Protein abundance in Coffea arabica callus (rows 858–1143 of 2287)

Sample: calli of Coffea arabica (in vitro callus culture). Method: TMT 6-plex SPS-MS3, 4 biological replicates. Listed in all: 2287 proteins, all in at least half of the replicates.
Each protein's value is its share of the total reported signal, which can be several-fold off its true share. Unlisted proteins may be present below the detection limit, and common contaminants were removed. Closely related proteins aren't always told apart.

UPF0603 protein At1g54780, chloroplastic (CDP17964): 0.03%; Berberine bridge enzyme-like 21 (CDP12590): 0.03%; Alpha-mannosidase At3g26720 (CDP16739): 0.03%; Pre-mRNA-processing factor 19 (CDO99306): 0.03%; CDP15410: 0.03%; ABC transporter F family member 5 (CDP02560): 0.03%; CDP11651: 0.03%; ADP-ribosylation factor 2 (ARF) from Oryza sativa: 0.03%.
CDP08336: 0.029%; CDP00757: 0.029%; NADH dehydrogenase [ubiquinone] flavoprotein 1, mitochondrial (CDP13320): 0.029%; Phosphoglycolate phosphatase 1A, chloroplastic (CDP04159): 0.029%; CDP00340: 0.029%; CDP18358: 0.029%; Putative late blight resistance protein homolog R1A-10 (CDP16502): 0.029%; Non-specific lipid transfer protein GPI-anchored 1 (CDP13346): 0.029%.
CDP14414: 0.029%; Synaptotagmin-2 (CDP07376): 0.029%; UDP-D-apiose/UDP-D-xylose synthase 2 (CDP06997): 0.029%; 30S ribosomal protein S1, chloroplastic (CDO98727): 0.029%; LIMR family protein At5g01460 (CDP06485): 0.029%; 25.3 kDa vesicle transport protein (CDO97818): 0.029%; Golgin candidate 6 (CDP12058): 0.029%; Plastid-lipid-associated protein, chloroplastic (CDP04455): 0.029%.
CDP08239: 0.029%; Ubiquitin receptor RAD23d (CDP19777): 0.029%; Calmodulin (CAMF1) from Fagus sylvatica: 0.029%; CDP02646: 0.029%; 40S ribosomal protein S10-3 (CDP05140): 0.028%; Protein REDOX 2 (CDP20574): 0.028%; CDP01446: 0.028%; Uroporphyrinogen decarboxylase 2, chloroplastic (CDP13926): 0.028%.
CDP07497: 0.028%; Cytochrome b6-f complex iron-sulfur subunit 1, chloroplastic (CDP11894): 0.028%; CDP04484: 0.028%; CDP09865: 0.028%; Serine/threonine-protein phosphatase PP2A-2 catalytic subunit (CDP00244): 0.028%; Heat shock cognate 70 kDa protein 2 (CDP00073): 0.028%; Uridine kinase-like protein 1, chloroplastic (CDP13669): 0.028%; CDO99164: 0.028%.
Peroxiredoxin Q, chloroplastic (CDP03042): 0.028%; Probable prefoldin subunit 2 (CDO99064): 0.028%; ATP-dependent Clp protease proteolytic subunit 4, chloroplastic (CDP14952): 0.028%; Plastid lipid-associated protein 3, chloroplastic (CDP18539): 0.028%; Bifunctional monodehydroascorbate reductase and carbonic anhydrase nectarin-3 (CDP11563): 0.028%; CDP05063: 0.028%; CDP09938: 0.028%; Probable aldo-keto reductase 2 (CDP10289): 0.028%.
Villin-4 (CDP03021): 0.028%; CDP02808: 0.027%; Probable glutathione S-transferase parC (CDP11579): 0.027%; CDP15807: 0.027%; Disease resistance RPP8-like protein 3 (CDO99300): 0.027%; CDO99014: 0.027%; AP-1 complex subunit mu-2 (CDP13203): 0.027%; CDP16860: 0.027%.
Protein SGT1 homolog A (CDP19260): 0.027%; Pectinesterase inhibitor 7 (CDP03044): 0.027%; Uncharacterized protein At1g03900 (CDP03757): 0.027%; CDO96921: 0.027%; Chlorophyll a-b binding protein CP24 10A, chloroplastic (CDO97468): 0.027%; Alcohol dehydrogenase-like 7 (CDP09730): 0.027%; Monothiol glutaredoxin-S12, chloroplastic (CDP03824): 0.027%; Peptide chain release factor PrfB1, chloroplastic (CDP04172): 0.027%.
CDP12217: 0.027%; CDP09493: 0.027%; Vacuolar-sorting protein BRO1 (CDP00719): 0.027%; CDP17754: 0.027%; CDO98355: 0.027%; 50S ribosomal protein L1, chloroplastic (CDP17822): 0.027%; Mitochondrial import inner membrane translocase subunit Tim9 (CDP10931): 0.027%; Phenylalanine--tRNA ligase beta subunit, cytoplasmic (CDP18362): 0.027%.
CDP01101: 0.027%; Outer envelope pore protein 16-3, chloroplastic/mitochondrial (CDP20021): 0.027%; Indole-3-acetic acid-amido synthetase GH3.17 (CDP18357): 0.027%; Endochitinase EP3 (CDP10829): 0.027%; Norbelladine synthase (CDP20245): 0.027%; 2-alkenal reductase (NADP(+)-dependent) (CDP08090): 0.027%; Probable glutathione peroxidase 2 (CDP18113): 0.027%; Trans-cinnamate 4-monooxygenase (CDP19477): 0.027%.
Probable phosphoribosylformylglycinamidine synthase, chloroplastic/mitochondrial (CDP12877): 0.027%; CDO99022: 0.027%; CDP15130: 0.027%; Co-chaperone protein p23-1 (CDP01142): 0.026%; Probable aldo-keto reductase 2 (CDP10297): 0.026%; Proline iminopeptidase (CDO97334): 0.026%; Alpha-amylase 3, chloroplastic (CDP00291): 0.026%; CDP01115: 0.026%.
Germin-like protein 3-6 (CDP14907): 0.026%; CDP01178: 0.026%; CDP07877: 0.026%; Glutamate--cysteine ligase, chloroplastic (CDP09740): 0.026%; CDO97775: 0.026%; CDP01546: 0.026%; Chloroplast stem-loop binding protein of 41 kDa a, chloroplastic (CDP03629): 0.026%; CDP13014: 0.026%.
Probable membrane-associated 30 kDa protein, chloroplastic (CDP04181): 0.026%; NADH dehydrogenase [ubiquinone] 1 beta subcomplex subunit 9 (CDO96987): 0.026%; CDO98292: 0.026%; Heat shock 70 kDa protein 7, chloroplastic (HSP70-7) from Arabidopsis thaliana: 0.026%; CDP17055: 0.026%; Mitochondrial Rho GTPase 1 (CDP15520): 0.026%; Probable ribose-5-phosphate isomerase 3, chloroplastic (CDP11110): 0.026%; CDO97433: 0.026%.
Cinnamoyl-CoA reductase 1 (CDP09238): 0.026%; Putative calcium-transporting ATPase 11, plasma membrane-type (CDP14148): 0.026%; Asparagine synthetase [glutamine-hydrolyzing] (CDP09210): 0.026%; MFP1 attachment factor 1 (CDP01256): 0.026%; CDP04450: 0.025%; Probable glucan 1,3-alpha-glucosidase (CDP05480): 0.025%; Filament-like plant protein 4 (CDP07417): 0.025%; CDO99629: 0.025%.
Small ribosomal subunit protein uS3c (rps3) from Coffea arabica: 0.025%; Glucose-6-phosphate isomerase, cytosolic 1 (CDP07527): 0.025%; 40S ribosomal protein S16 (CDO97194): 0.025%; Diaminopimelate epimerase, chloroplastic (CDP06656): 0.025%; CDO98052: 0.025%; Plant UBX domain-containing protein 9 (CDP09803): 0.025%; CDP01315: 0.025%; Proteasome subunit beta type-1 (CDP17775): 0.025%.
60S ribosomal protein L9 (CDP08764): 0.025%; L-ascorbate oxidase homolog (CDP07321): 0.025%; Chlorophyll a-b binding protein P4, chloroplastic (CDP12284): 0.025%; CDP02079: 0.025%; Elicitor-responsive protein 3 (CDP09783): 0.025%; CDP14036: 0.025%; CDP09397: 0.025%; CDP02276: 0.025%.
Heterogeneous nuclear ribonucleoprotein 1 (CDP14410): 0.025%; Probable polygalacturonase (CDP17099): 0.025%; CDO98027: 0.025%; Threonine synthase 1, chloroplastic (CDO97872): 0.025%; 1,4-alpha-glucan-branching enzyme 1, chloroplastic/amyloplastic (CDP15378): 0.025%; Aminotransferase ALD1, chloroplastic (CDO97476): 0.025%; Enoyl-CoA delta isomerase 1, peroxisomal (CDP00063): 0.025%; CDP02389: 0.025%.
Universal stress protein PHOS34 (CDO99659): 0.025%; CDP20458: 0.025%; CDP14927: 0.025%; Tetrahydrocannabinolic acid synthase (CDP14701): 0.024%; CDP00913: 0.024%; Granule-bound starch synthase 2, chloroplastic/amyloplastic (CDP02238): 0.024%; Porphobilinogen deaminase, chloroplastic (CDP13602): 0.024%; CDO97336: 0.024%.
Probable calcium-binding protein CML13 (CDP05304): 0.024%; Aspartic proteinase 36 (CDP04189): 0.024%; CDP20847: 0.024%; Cysteine desulfurase, mitochondrial (CDP02654): 0.024%; Dolichyl-diphosphooligosaccharide--protein glycosyltransferase 48 kDa subunit (CDP02802): 0.024%; UDP-glycosyltransferase 73C3 (CDP07855): 0.024%; CDO98184: 0.024%; Proline iminopeptidase (CDO99583): 0.024%.
Probable histone H2A variant 1 (CDP03683): 0.024%; Carotenoid 9,10(9',10')-cleavage dioxygenase 1 (CDP07788): 0.024%; CDP06203: 0.024%; Elongation factor Tu, chloroplastic (CDP21402): 0.024%; CDP13429: 0.024%; CDP00938: 0.024%; Probable glutathione S-transferase (CDP06553): 0.024%; Aminopeptidase M1 (CDP08301): 0.024%.
Cyanate hydratase (CDO99275): 0.024%; CDO99845: 0.024%; CDP11022: 0.024%; CDP12992: 0.024%; CDP00143: 0.024%; Callose synthase 9 (CDP11096): 0.024%; CDP10238: 0.024%; 3-oxoacyl-[acyl-carrier-protein] synthase 3 B, chloroplastic (CDP02978): 0.024%.
ATP-citrate synthase alpha chain protein 2 (CDP15200): 0.024%; CDP06805: 0.024%; Exocyst complex component SEC3A (CDP07584): 0.024%; Chorismate mutase 2 (CDP17899): 0.023%; Ubiquitin carboxyl-terminal hydrolase 12 (CDO99956): 0.023%; Fructose-bisphosphate aldolase 5, cytosolic (CDP13668): 0.023%; CDP00596: 0.023%; Probable glutathione peroxidase 4 (CDP03602): 0.023%.
40S ribosomal protein S9-1 (CDP02222): 0.023%; Amidophosphoribosyltransferase 2, chloroplastic (CDO96977): 0.023%; 3-oxoacyl-[acyl-carrier-protein] reductase, chloroplastic (CDP14332): 0.023%; CDP15007: 0.023%; CDO98255: 0.023%; Dynamin-related protein 5A (CDP08675): 0.023%; Tubulin beta-1 chain (CDP07394): 0.023%; Phosphoenolpyruvate carboxylase (CDP06006): 0.023%.
Actin-58 (CDP06619): 0.023%; CDP12110: 0.023%; Triosephosphate isomerase, chloroplastic (CDO96950): 0.023%; Serine/threonine-protein kinase BSK7 (CDP09742): 0.023%; 14-3-3 protein 10 (CDP11480): 0.023%; Chlorophyll a-b binding protein 21, chloroplastic (CDP06329): 0.023%; CDO96745: 0.023%; L-ascorbate peroxidase 3 (CDO96922): 0.023%.
Ferredoxin-thioredoxin reductase, variable chain (CDP07798): 0.023%; CDP19826: 0.023%; CDP17806: 0.023%; Small nuclear ribonucleoprotein SmD3b (CDP08387): 0.023%; CDP03080: 0.023%; SNARE-interacting protein KEULE (CDP09881): 0.023%; Probable bifunctional methylthioribulose-1-phosphate dehydratase/enolase-phosphatase E1 1 (CDP05930): 0.023%; Eukaryotic translation initiation factor 4B1 (CDP13239): 0.023%.
Pleckstrin homology domain-containing protein 1 (CDP09177): 0.023%; CDP10783: 0.022%; CDP12216: 0.022%; CDP03297: 0.022%; Fructose-1,6-bisphosphatase, cytosolic (CDP11390): 0.022%; Fructose-bisphosphate aldolase, chloroplastic (CDP01929): 0.022%; DNA damage-binding protein 1 (CDP21592): 0.022%; Long chain acyl-CoA synthetase 7, peroxisomal (CDP10906): 0.022%.
CDP10541: 0.022%; Protein CROWDED NUCLEI 1 (CDP02399): 0.022%; Probable beta-D-xylosidase 2 (CDP10535): 0.022%; CDP07353: 0.022%; Beta-ureidopropionase (CDO97386): 0.022%; CDP01424: 0.022%; V-type proton ATPase subunit H (CDP04145): 0.022%; 40S ribosomal protein S17 (CDP20434): 0.022%.
CDP03199: 0.022%; 26S proteasome non-ATPase regulatory subunit 14 homolog (CDP01338): 0.022%; Eukaryotic translation initiation factor 5A (CDP00389): 0.022%; CDP00088: 0.022%; CDP16867: 0.022%; Caffeic acid 3-O-methyltransferase (COMT) from Coffea arabica: 0.022%; Eukaryotic translation initiation factor 3 subunit D (CDO99530): 0.022%; Elongation factor 2 (CDP18045): 0.022%.
ABC transporter B family member 14 (CDP17032): 0.022%; 40S ribosomal protein S3a (CDO98656): 0.022%; Nicotinamidase 1 (CDP01568): 0.022%; Peroxidase 4 (CDP15947): 0.022%; CDP17069: 0.022%; Phosphoribosylaminoimidazole-succinocarboxamide synthase, chloroplastic (CDP11460): 0.022%; Uncharacterized protein At2g34160 (CDP13492): 0.022%; Diacylglycerol kinase 4 (CDP02926): 0.022%.
Phenylacetaldehyde reductase (CDP19301): 0.021%; CDP06352: 0.021%; Uncharacterized oxidoreductase At4g09670 (CDP01147): 0.021%; Plastid-lipid-associated protein 6, chloroplastic (CDO99259): 0.021%; Ras-related protein RABD1 (CDO97632): 0.021%; NADH dehydrogenase [ubiquinone] 1 beta subcomplex subunit 7 (At2g02050) from Arabidopsis thaliana: 0.021%; CDP09776: 0.021%; Beta-galactosidase (P45582) from Asparagus officinalis: 0.021%.
NADPH--cytochrome P450 reductase (CDP11509): 0.021%; CDP02648: 0.021%; DNA-directed RNA polymerase II subunit RPB2 (CDO99545): 0.021%; Putative secretory carrier-associated membrane protein 1 (CDO99609): 0.021%; CDP20217: 0.021%; CDP10980: 0.021%; Embryo-specific protein ATS3A (CDO98142): 0.021%; Phosphopantothenate--cysteine ligase 2 (CDP01169): 0.021%.
Transmembrane ascorbate ferrireductase 1 (CDP05207): 0.021%; MLP-like protein 31 (CDP00797): 0.021%; Protein disulfide-isomerase 5-1 (CDP07149): 0.021%; Phosphoribulokinase, chloroplastic (P27774) from Mesembryanthemum crystallinum: 0.021%; Ubiquitin-conjugating enzyme E2 variant 1D (CDP10625): 0.021%; PLAT domain-containing protein 1 (CDP01438): 0.021%; CDP07235: 0.021%; Calcium-dependent protein kinase 19 (CDP04396): 0.021%.
Major allergen Pru ar 1 (CDO98810): 0.021%; Monothiol glutaredoxin-S17 (CDO99552): 0.021%; CDP11505: 0.021%; CDP01418: 0.021%; CDP12780: 0.021%; Glycerophosphodiester phosphodiesterase GDPD1, chloroplastic (CDP16721): 0.021%; CDP18482: 0.021%; Calcium sensing receptor, chloroplastic (CDP08004): 0.021%.
Biotin carboxyl carrier protein of acetyl-CoA carboxylase, chloroplastic (CDP04187): 0.021%; ATP synthase subunit b, chloroplastic (atpF) from Coffea arabica: 0.021%; CDP05796: 0.021%; Probable complex I intermediate-associated protein 30 (CDO96855): 0.021%; Synaptotagmin-5 (CDP06746): 0.021%; CDP16105: 0.021%; Aspartyl protease AED3 (CDP11493): 0.021%; CAAX prenyl protease 1 homolog (CDP08773): 0.021%.
Alanine aminotransferase 2, mitochondrial (ALAAT2) from Arabidopsis thaliana: 0.02%; Probable histone H2A.1 (CDP05811): 0.02%; Molybdate transporter 2 (CDO98094): 0.02%; Dormancy-associated protein homolog 1 (CDO99512): 0.02%; CDP15441: 0.02%; CDP03057: 0.02%; Proteasome subunit alpha type-1-A (PAF1) from Arabidopsis thaliana: 0.02%; CDP16167: 0.02%.
PI-PLC X domain-containing protein At5g67130 (CDP02510): 0.02%; U2 small nuclear ribonucleoprotein A' (CDO98274): 0.02%; Eukaryotic translation initiation factor isoform 4E-2 (CDO99285): 0.02%; CDP02057: 0.02%; Eukaryotic translation initiation factor 3 subunit F (CDP14052): 0.02%; D-xylose-proton symporter-like 2 (CDP04938): 0.02%.